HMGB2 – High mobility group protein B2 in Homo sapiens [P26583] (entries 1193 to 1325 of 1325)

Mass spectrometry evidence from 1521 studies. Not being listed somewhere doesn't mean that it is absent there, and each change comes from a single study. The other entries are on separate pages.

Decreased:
mitochondria isolated from human MOLM-13 Cas9-expressing leukemia cells | COX4I1 sgRNA vs control sgRNA | 1.7x (n=3)
surface proteins of human monocyte-derived macrophages differentiated in culture from CD14+ blood monocytes | interferon gamma (M1 polarisation) vs M-CSF-only control | 2x (n=2)
primary human myotubes differentiated in culture from skeletal muscle myoblasts in serum-free medium | IGF1 supplementation vs none, day 3 of differentiation | 1.7x (n=4)
primary human myotubes differentiated in culture from skeletal muscle myoblasts in serum-free medium | IGF1 supplementation vs none, day 5 of differentiation | 2x (n=4)
primary human myotubes differentiated in culture from skeletal muscle myoblasts in serum-free medium | IGF1 supplementation vs none, day 7 of differentiation | 2x (n=4)
primary human myotubes differentiated in culture from skeletal muscle myoblasts in serum-free medium | IGF1 supplementation vs none, day 8 of differentiation | 2x (n=4); this study has 4 more such comparisons
iPSC-derived neural stem cells from human donors | 3D neurosphere culture vs 2D monolayer culture | 1.4x (n=5)
human pancreatic ductal adenocarcinoma cells | sotorasib (5 days) vs DMSO | 1.5x (n=3)
pancreatic cells differentiated in vitro from human embryonic stem cell line HUES8 | day 59 duct-like organoids vs day 13 pancreatic progenitors | 1.5x (n=3)
human PaTu-8902 pancreatic cancer cells | 500 nM brequinar (7 days) vs DMSO | 1.4x (n=3)
human PC3 prostate cancer cells vs human RWPE-1 benign prostate epithelial cells | PC3 prostate cancer cells vs benign RWPE-1 cells, both in MEM | 2.6x (n=3)
human ReNcell neural stem cells differentiated into neurons | day 8 vs day 0 of neuronal induction, 2D culture | 1.5x (n=2)
human ReNcell neural stem cells differentiated into neurons | day 18 vs day 0 of neuronal induction, 2D culture | 2.5x (n=2)
human ReNcell neural stem cells differentiated into neurons | day 8 vs day 0 of neuronal induction, 3D culture | 2.1x (n=2)
human ReNcell neural stem cells differentiated into neurons | day 18 vs day 0 of neuronal induction, 3D culture | 3.7x (n=2)
human RPE1 cells arrested in G1 with palbociclib | palbociclib 6 days vs 2 days | 1.8x (n=3)
human RPE1 cells arrested in G1 with palbociclib | palbociclib alone (enlarged) vs palbociclib plus Torin1 for 6 days | 2.2x (n=3)
human RPE1 cells arrested in G1 with palbociclib | enlarged cells vs contact-inhibited cells, both in palbociclib for 6 days | 1.5x (n=3)
saliva of adults with stage III grade C periodontitis | 1 month after non-surgical periodontal treatment vs before treatment | 2x (n=10)
in vitro differentiated human SGBS adipocytes | 10 µM TBBPS vs DMSO (4 days) | 1.9x (n=4)
in vitro differentiated human SGBS adipocytes | 10 µM TBBPS vs DMSO (8 days) | 1.8x (n=4)
in vitro differentiated human SGBS adipocytes | 10 µM TCBPS vs DMSO (8 days) | 1.8x (n=4)
human SH-SY5Y neuroblastoma cells | FT671 vs DMSO, undifferentiated | 2x (n=3)
human SH-SY5Y neuroblastoma cells | retinoic acid in 10% FBS for 6 days vs undifferentiated | 2.6x (n=3)
human SH-SY5Y neuroblastoma cells | retinoic acid then retinoic acid plus TPA in 10% FBS for 6 days vs undifferentiated | 1.7x (n=3)
human SH-SY5Y neuroblastoma cells | retinoic acid in 3% FBS for 6 days vs undifferentiated | 1.6x (n=3)
human SH-SY5Y neuroblastoma cells | differentiation for 10 days vs undifferentiated, wild type | 3.5x (n=3)
human SKOV3 ovarian cancer cells | PIK3R2 siRNA vs nonspecific siRNA | 1.6x (n=3)
human SUM159 breast cancer cells | MZ1-resistant vs parental | 1.7x (n=4)
in vitro stimulated primary human T cells | chronic vs acute stimulation at day 6 | 1.9x (n=3)
in vitro stimulated primary human T cells | chronic vs acute stimulation at day 8 | 2.3x (n=3)
intact dorsal forebrain-enriched telencephalic organoids grown from human H9 embryonic stem cells | day 90 vs day 60 | 1.5x (n=3)
formalin-fixed paraffin-embedded testis biopsies from men with azoospermia | Sertoli cell only syndrome vs obstructive azoospermia with normal spermatogenesis | 1.9x (n=9)
human wild-type THP-1 cells | PMA (24 h) vs untreated | 1.6x (n=4)
culture supernatant of human THP-1 cells | TNF plus cycloheximide (24 h) vs before treatment | 4.8x (n=4)
serum-free conditioned medium from PMA-differentiated human THP-1 macrophages | M1 polarisation (IFN-γ and LPS) vs unpolarised M0 | 1.6x (n=3)
PMA-differentiated human THP-1 macrophages vs human THP-1 cells | PMA-differentiated M0 macrophages vs undifferentiated THP-1 monocytes | 1.8x (n=3)
tumour interstitial fluid from human skin tumour biopsies | squamous cell carcinoma vs basal cell carcinoma | 1.8x (n=7)
extracellular vesicles from human U266 multiple myeloma cells vs extracellular vesicles from human MM.1s multiple myeloma cells | U266 EVs vs MM.1s EVs | 5.3x (n=3)
human U2OS osteosarcoma cells | Nutlin-3a (24 h) vs DMSO, in RFX7 knock-out cells | 1.7x (n=10)
human UM-Chor1 chordoma cells expressing Cas9 | TBXT-inhibiting DARPin D4 vs control DARPin E3_5, both with non-targeting sgRNA | 3x (n=3)
human UM-Chor1 chordoma cells expressing Cas9 | TBXT-inhibiting DARPin D4 vs control DARPin E3_5, both with IGFBP3 knockout | 2.7x (n=3)
human WaGa Merkel cell carcinoma cells | TA shRNA knockdown vs no knockdown, both with doxycycline for 9 days | 1.7x (n=3)
human WaGa Merkel cell carcinoma cells | TA shRNA knockdown vs wild type (10 days) | 1.9x (n=3)
human WERI-RB1 retinoblastoma cells | etoposide-resistant WERI-ETOR vs parental WERI-RB1 | 2x (n=5)
human WI-38 fibroblast cells | aging vs control | 8.8x

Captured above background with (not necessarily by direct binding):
streptavidin pull-downs of biotinylated proteins from human A375 melanoma cells expressing TurboID-HMGB2 vs streptavidin pull-downs of biotinylated proteins from human A375 melanoma cells expressing nuclear-localized TurboID | TurboID-HMGB2 pull-down vs nuclear-localized TurboID control | 20x (n=3)
human cerebrospinal fluid peptides in the flow-through of mixed-mode anion exchange glycopeptide enrichment | nanoparticle set A enrichment vs no nanoparticles | 9.2x (n=2)
EdU-labelled chromatin pull-downs from human cultured cells | 1 µM EdU vs no EdU | quantified only in 1 µM EdU (n=3)
EdU-labelled chromatin pull-downs from human cultured cells | 50 µM EdU vs no EdU | quantified only in 50 µM EdU (n=3)
streptavidin pull-downs from human cultured cells expressing BirA*-Flag fusions | PHB2-BirA*-Flag pull-down vs BirA*-Flag alone | 6.2x (n=3)
GFP-Trap pull-downs from the membranous fraction of human Hap1 cells | STG-p62 pull-down vs p62 knockout pull-down | 2.8x (n=3)
anti-HA pull-downs from formaldehyde-crosslinked human HAP1 cells | SRBD1-HA pull-down vs parental cells without HA tag | 2.1x (n=4)
streptavidin pull-downs of biotinylated nuclear proteins from human HCT116 cells | RBM42-APEX2 pull-down vs parental control without APEX2, untreated | 3x (n=3)
streptavidin pull-downs of biotinylated nuclear proteins from human HCT116 cells | RBM42-APEX2 pull-down vs parental control without APEX2, both etoposide-treated | 4x (n=3)
nascent DNA iPOND pull-downs from human HCT116 cells | EdU-biotin nascent DNA pull-down vs no biotin-azide control | quantified only in untreated (n=3)
APEX proximity-labelling streptavidin pull-downs from human HEK293 cells expressing mu-opioid receptor | EYA4-APEX vs cytosolic APEX | 5.2x (n=3)
streptavidin pull-downs of probe-labelled HEK293 cell lysate | alkyne probe ABP865 pull-down vs DMSO | 2.2x (n=3)
anti-GFP chromatin pull-downs from human HEK293T cells with doxycycline-induced GFP-tagged protein | ZBTB11-GFP pull-down vs GFP alone | quantified only in ZBTB11-GFP (n=2)
anti-GFP chromatin pull-downs from human HEK293T cells with doxycycline-induced GFP-tagged protein | ZBTB7A-GFP pull-down vs GFP alone | quantified only in ZBTB7A-GFP (n=2)
streptavidin-bead pull-downs from human HEK293T cell lysate | nucleosome pull-down vs empty beads | 70x (n=3)
streptavidin-bead pull-downs from human HEK293T cell lysate | chromatosome (unmodified H1.2) pull-down vs empty beads | 38x (n=3)
anti-FLAG pull-downs from human HEK293T cells co-expressing FICD and PLD3 | FICD-FLAG pull-down vs untagged FICD control | 4.5x (n=3)
pull-downs from human HEK293T cells | SAD P protein S179P mutant pull-down vs negative control pull-down | 2.5x (n=3)
streptavidin pull-downs of biotinylated proteins from live human HEK293T cells expressing APEX2 constructs | APEX2-lamin A fusion vs free APEX2 | 2.1x (n=4)
RIME pull-downs from human LNCaP prostate cancer cells | ARNTL pull-down vs IgG, cells treated with enzalutamide for 48 h | 2.3x (n=4)
RIME pull-downs from human MCF-7 cells | ERα pull-down vs IgG, both DMSO-treated | 2.4x (n=4)
RIME pull-downs from human MCF-7 cells | ERα pull-down vs IgG, both dTRIM24-treated | 2.4x (n=4)
RIME pull-downs from human MCF7 cells | anti-ER pull-down vs rabbit IgG, both DMSO-treated | 5.9x (n=4)
KMT2A-rearranged B-cell precursor acute lymphoblastic leukemia patient-derived xenograft cells isolated from spleens of NSG mice | surface biotinylation pull-down vs non-biotinylated control | 4.9x (n=11)
anti-EdU/streptavidin pull-downs of repaired chromatin from hTert-immortalised human skin fibroblasts | UVC-irradiated EdU-labelled vs non-irradiated EdU-labelled | 6.2x (n=3)
anti-EdU/streptavidin pull-downs of repaired chromatin from hTert-immortalised human skin fibroblasts | UVC-irradiated EdU-labelled vs UVC-irradiated unlabelled | 3.4x (n=3)
nucleic acid affinity pull-downs from lysates of human THP-1 cells | poly(I:C) vs poly(C) | 8.3x (n=4)
EdU-labelled nascent chromatin captured by iPOC from human U2OS cells | EdU-labelled nascent chromatin capture vs no-EdU control | 6.5x (n=6)
streptavidin pull-downs from human U2OS Flp-In T-REx cells expressing TurboID fusions, induced with tetracycline for 24 h | TurboID-TAp53β pull-down vs TurboID alone | quantified only in TAp53β (n=3)
streptavidin pull-downs from human U2OS Flp-In T-REx cells expressing TurboID fusions, induced with tetracycline for 24 h | TurboID-Δ133p53α pull-down vs TurboID alone | quantified only in Δ133p53α (n=3)
streptavidin pull-downs from human U2OS Flp-In T-REx cells expressing TurboID fusions, induced with tetracycline for 24 h | TurboID-Δ40p53α pull-down vs TurboID alone | quantified only in Δ40p53α (n=3)
anti-EVI1 RIME pull-downs from human UCSD/AML1 cells | EVI1 pull-down vs IgG control | quantified only in EVI1 pull-down (n=2)

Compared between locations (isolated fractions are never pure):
Homo sapiens | embryonal carcinoma cells vs foreskin fibroblasts | 1.6x higher (n=3)
Homo sapiens A549 cells | late vs early endosomes, infected without amphotericin B | 1.7x higher (n=3)
Homo sapiens | primary adipocytes vs stromal vascular fraction | 3.7x lower (n=7)
guanidine-HCl extracts of thoracic aortic aneurysm tissue from patients | anion exchange early peak vs protein extract | 5.3x higher (n=3)
guanidine-HCl extracts of thoracic aortic aneurysm tissue from patients | anion exchange late peak vs early peak | 8.9x lower (n=3)
Homo sapiens | blood outgrowth endothelial cells vs umbilical vein endothelial cells, both untreated | 2.7x lower (n=3)
extracellular vesicles isolated by density gradient from postmortem brain tissue of individuals with Alzheimer's disease | density fraction 4 (endo-lysosomal-enriched EVs) vs fraction 1 (plasma membrane-enriched EVs) | 2.6x lower (n=8)
extracellular vesicles isolated by density gradient from postmortem brain tissue of individuals with Alzheimer's disease | density fraction 8 vs fraction 1 | 6.9x lower (n=5)
Homo sapiens culture medium | CAF secretome vs colorectal cancer cell secretome | 2.4x lower (n=9)
Homo sapiens | CD8+ T cells vs B cells | 1.6x higher (n=4)
microdissected layers of human developing neocortex | cortical plate vs ventricular zone | 2.1x lower (n=4, technical repeats)
Homo sapiens cultured cells | nucleus vs cytoplasm in mock-infected cells | 1.6x lower (n=4)
conditioned medium of human DiFi colorectal cancer cells | supermeres vs extracellular vesicle pellet, 2D culture | quantified only in Supermere 2D (n=3)
Homo sapiens | embryonic stem cells vs foreskin fibroblasts | 3.3x higher (n=3)
laser-microdissected epithelial cells from human fallopian tube lesions and high-grade serous carcinoma | FOXJ1-positive vs FOXJ1-negative epithelium | 2.2x higher (n=25)
laser-capture microdissected formalin-fixed lung tissue from humans | fibroblastic foci vs IPF alveoli | 2.4x higher (n=12)
Homo sapiens | foreskin fibroblasts vs H9 embryonic stem cells | 1.6x lower (n=3)
Homo sapiens foreskin fibroblasts | nuclear vs cytoplasmic fraction, mock-infected | 3.6x lower (n=3)
Homo sapiens | immortalized HCMEC/D3 cells vs primary HBMVEC | 1.7x higher (n=3)
human HEK293T cells expressing cleavable epitope-tagged REEP5 | microsomes vs cell lysate | 2.2x higher (n=3)
human HEK293T cells expressing cleavable epitope-tagged SEC61b | microsomes vs cell lysate | 1.5x higher (n=3)
Homo sapiens | HT-29 cells vs iPSCs | 2.2x higher (n=3)
Homo sapiens | HUVECs vs iPSCs | 2.7x lower (n=3)
Homo sapiens | KURAMOCHI vs OVSAHO cells | 1.7x higher (n=6)
sorted cells of the IDH1-mutant astrocytoma-derived line LGG275 after growth factor withdrawal | CD44-negative GLAST-negative oligodendrocyte-like cells vs CD44-positive GLAST-positive astrocyte-like cells | 2.8x higher (n=3)
Homo sapiens | liver sinusoidal endothelial cells vs hepatocytes | 20x higher (n=3)
Homo sapiens | low-density vs normal-density neutrophils, both from G-CSF-treated donors | 1.9x lower (n=6)
Homo sapiens | MCF-7 vs HEK293 cells | 1.7x higher (n=3)
extracellular vesicles from human MDA-MB-231 breast cancer cells | MoVes vs small EVs | 14x lower (n=3)
human neural stem cells | nucleus vs whole cell input | 2.6x higher (n=4)
human neural stem cells | nucleus vs cytosol | 4.3x higher (n=4)
Homo sapiens | hSYN1::dTomato+ neurons vs SOX2::EGFP+ progenitors at day 60 | 1.6x lower (n=3)
Homo sapiens | hSYN1::dTomato+ neurons vs SOX2::EGFP+ progenitors at day 90 | 1.8x lower (n=3)
Homo sapiens | hSYN1::dTomato+ neurons vs SOX2::EGFP+ progenitors at day 120 | 1.8x lower (n=3)
Homo sapiens | PC3 vs 22RV1 cells, both vehicle controls in full medium | 12x lower (n=2)
Homo sapiens | RKO cells vs iPSCs | 1.5x higher (n=3)
Homo sapiens cell surface | RS4;11 B-ALL cells vs EBV B lymphoblastoid cells | 2.9x higher (n=3)
Homo sapiens | skull vs pelvis | 2.7x lower (n=15)
human SW480 colorectal cancer cells | small extracellular vesicles vs cell lysate | quantified only in SW480 lysate (n=3)
human SW480 colorectal cancer cells | small membrane-bound remnants vs cell lysate | 21x lower (n=3)
Homo sapiens | fibroblast-like synoviocytes vs mesenchymal stromal cells | 3.1x higher (n=5)
laser-microdissected formalin-fixed post-mortem human brain tissue | white matter vs cortex in control brain | 3.9x higher (n=3)

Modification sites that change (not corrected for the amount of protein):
K127 acetylation (P26583): human HAP1 cells | HDAC3 knockout with catalytically inactive HDAC3 vs wild type | 1.4x lower (n=3)
K141 acetylation (P26583): human HAP1 cells | HDAC3 knockout with catalytically inactive HDAC3 vs wild type | 1.7x lower (n=3)
K147 acetylation (P26583): human HAP1 cells | HDAC3 knockout with catalytically inactive HDAC3 vs wild type | 1.7x lower (n=3)
K182 acetylation (P26583): human HAP1 cells | MS-275 (3 µM, 24 h) vs untreated | 2.4x higher (n=3)
K182 acetylation (P26583): human HAP1 cells | HDAC3 knockout with catalytically inactive HDAC3 vs wild type | 1.5x lower (n=3)
S100 phosphorylation (P26583): human MM.1S multiple myeloma cells | 18 nM carfilzomib (24 h) vs DMSO | 7.5x higher (n=3)
S137 phosphorylation (P26583): human HepG2 cells | 10% serum (10 min) vs untreated | 1.7x lower (n=4)
S181 phosphorylation (P26583): human BL-2 Burkitt lymphoma cells | 30 min anti-IgM stimulation vs unstimulated, both with DMSO solvent | 1.9x higher (n=2)
S181 phosphorylation (P26583): human skin-derived mast cells cultured from skin | SCF (30 min) vs untreated | 3.5x higher (n=3)
S181 phosphorylation (P26583): human skin-derived mast cells cultured from foreskin tissue | SCF (30 min) vs untreated | 3.5x higher (n=3)
S35 phosphorylation (P26583): human HaCaT cells | 10% serum (10 min) vs untreated | 2.5x higher (n=4)
S35 phosphorylation (P26583): human ML-1 cells | 10% serum (10 min) vs untreated | 2.6x higher (n=4)
S35 phosphorylation (P26583): human PANC-1 pancreatic carcinoma cells | vvDD-IL2 vaccinia virus infection vs mock | 1.5x higher (n=4)